# Compounds identified in solid-phase extracts of seawater dissolved organic matter during a phytoplankton bloom in a sea spray tank experiment

Seawater was sampled from a tank experiment on sea spray aerosol in which phytoplankton blooms were grown, here during the third bloom. Dissolved organic matter was concentrated on a PPL solid-phase sorbent, which retains moderately polar to nonpolar organic molecules. The extracts were analysed by untargeted liquid chromatography–tandem mass spectrometry, and compounds were named by matching fragment spectra to public spectral libraries.

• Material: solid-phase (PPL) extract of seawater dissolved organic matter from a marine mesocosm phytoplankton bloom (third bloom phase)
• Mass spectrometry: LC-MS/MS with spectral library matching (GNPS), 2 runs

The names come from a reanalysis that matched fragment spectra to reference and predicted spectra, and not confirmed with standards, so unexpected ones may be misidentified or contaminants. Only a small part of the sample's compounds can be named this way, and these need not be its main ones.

| metabolite | runs found in |
| --- | --- |
| Dihydroactinidiolide | 2/2 |
| Loliolide | 2/2 |
| Lumichrome | 2/2 |
| Pteroic acid | 1/2 |

Loliolide and dihydroactinidiolide are breakdown products of carotenoids; loliolide is a well-known degradation product of fucoxanthin, the main light-harvesting pigment of diatoms and brown algae. Lumichrome forms when riboflavin is broken down by light, and pteroic acid is a fragment of folate, so several of these names point to degraded algal pigments and vitamins in the water. All names rest on library spectral matches and should be treated as tentative.